Escherichia coli rho Transcription termination factor Rho

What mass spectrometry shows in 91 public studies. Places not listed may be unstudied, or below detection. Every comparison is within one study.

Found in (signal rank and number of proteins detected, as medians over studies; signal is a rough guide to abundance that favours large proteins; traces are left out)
- cultured cells (Escherichia coli with Escherichia virus T7) | rank 76 of 2700 (1 study)
- cultured cells (Escherichia coli with Piromyces finnis) | rank 59 of 1600 (1 study)
- adhered cells | rank 92 of 1000 (1 study)
- cultured cells (Escherichia coli with Eggerthella lenta) | rank 110 of 1300 (1 study)
- cultured cells | rank 150 of 1600 (72 studies, middle half 90 to 180)
- biofilm | rank 180 of 2100 (2 studies, 140 to 220)
- cultured cells (Escherichia coli with Escherichia phage hildybeyeler) | rank 240 of 2400 (1 study)
- SNU-C5 cells (Homo sapiens with Escherichia coli) | rank 3400 of 9100 (1 study)

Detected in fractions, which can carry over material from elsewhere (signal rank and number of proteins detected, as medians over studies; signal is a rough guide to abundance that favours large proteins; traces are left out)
- cultured cells, protein aggregates | rank 19 of 2400 (1 study)
- cultured cells, membrane vesicles, gradient fraction 2 | rank 40 of 760 (1 study)
- cultured cells, membrane vesicles, gradient fraction 10 | rank 60 of 1100 (1 study)
- cultured cells, membrane vesicles | rank 73 of 1500 (1 study)
- cultured cells, membrane vesicles, gradient fraction 7 | rank 86 of 2000 (1 study)
- cultured cells, membrane vesicles, gradient fraction 8 | rank 86 of 2000 (1 study)
- cultured cells, OOPS interphase | rank 63 of 1100 (1 study)
- cultured cells, membrane vesicles, gradient fraction 11 | rank 85 of 1900 (1 study)
- cultured cells, membrane vesicles, gradient fraction 3 | rank 88 of 1600 (1 study)
- cultured cells, inclusion bodies | rank 74 of 1100 (1 study)
- cultured cells, membrane vesicles, gradient fraction 6 | rank 100 of 2000 (1 study)
- cultured cells, membrane vesicles, gradient fraction 4 | rank 130 of 2000 (1 study)
- cultured cells, membrane vesicles, gradient fraction 5 | rank 130 of 2000 (1 study)
- cultured cells, membranes | rank 130 of 1600 (2 studies, 96 to 160)
- cultured cells, soluble high molecular weight fraction | rank 140 of 1800 (1 study)
- culture medium (Escherichia phage lambda with Escherichia coli) | rank 130 of 1500 (1 study)
- cultured cells, soluble fraction | rank 150 of 2100 (1 study)
- colony biofilm, outer membrane and extracellular matrix | rank 96 of 610 (1 study)
- cultured cells, insoluble fraction | rank 220 of 1900 (3 studies, 39 to 300)
- cultured cells, 50S ribosomal subunits | rank 130 of 560 (1 study)
- cultured cells, Tris-soluble fraction | rank 170 of 830 (1 study)
- cultured cells, 50S ribosomal particles | rank 190 of 860 (1 study)
- cultured cells, ribosomes | rank 200 of 660 (1 study)
- cultured cells, 40S particles | rank 260 of 1000 (1 study)
- cultured cells, 30S ribosomal particles | rank 280 of 1000 (1 study)
- cultured cells, 20S particles | rank 310 of 1100 (1 study)

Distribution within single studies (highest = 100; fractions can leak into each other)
- fractions of cultured cells: Tris-soluble fraction 100, Tris/SDS-soluble fraction 70, Tris/Triton X-100-soluble fraction 31

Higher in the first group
- Escherichia coli K-12 cells growing in LB | 45 min outgrowth vs stationary phase (0 min) | 2.1× (n=2)
- Escherichia coli K-12 cells growing in LB | 90 min outgrowth vs stationary phase (0 min) | 4.4× (n=2)
- Escherichia coli ATCC 25922 grown to early stationary phase in Mueller-Hinton broth | nitroxoline-resistant mutant M10 vs wild type | 2× (n=4)
- engineered formatotrophic Escherichia coli K4 strains carrying the mevalonate pathway plasmid | evolved K4Me2 vs K4e parental strain, during mevalonate production | 1.7× (n=4)
- engineered formatotrophic Escherichia coli K4 strains | evolved K4Me2 vs K4e parental strain | 1.5× (n=3)
- Escherichia coli cells grown in M9 minimal medium | glucose plus casamino acids vs glucose only, strain LY177 | 2.1× (n=3)
- human SNU-C5 colorectal cancer cells | EPEC-0 infection (2 h) vs uninfected | 4.8× (n=2)
- human SNU-C5 colorectal cancer cells | EPEC-1 infection (2 h) vs uninfected | 21× (n=2)
- human SNU-C5 colorectal cancer cells | EPEC-2 infection (2 h) vs uninfected | 18× (n=2)
- human SNU-C5 colorectal cancer cells | EPEC-1 TirAA infection (2 h) vs uninfected | 26× (n=2)

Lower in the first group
- Escherichia coli cells grown in M9 minimal medium | strain LY177 vs strain BW25113, both in glucose | 1.6× (n=3)

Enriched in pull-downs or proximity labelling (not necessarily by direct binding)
- probe-labelled proteins enriched from live Escherichia coli K12 ΔpdxJ cells | PL10 probe enrichment vs DMSO | 3× (n=3)
- anti-FLAG pull-downs from formaldehyde-crosslinked Escherichia coli MG1655 cultures | RpoC-3xFLAG pull-down vs no-FLAG control pull-down | 9.7× (n=3)
- photoaffinity probe streptavidin pull-downs from Escherichia coli K-12 lysate | phosphohistidine analog probe pull-down vs methyl control probe pull-down | 6.1× (n=3)

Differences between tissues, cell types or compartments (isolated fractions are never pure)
- Escherichia coli K-12 MG1655 cells grown in LB to early stationary phase | Tris/Triton X-100-soluble fraction vs Tris-soluble fraction | 1.8× lower (n=3)
- Escherichia coli cultured cells | outer membrane vesicles vs parent whole bacteria | 1.8× lower (n=3)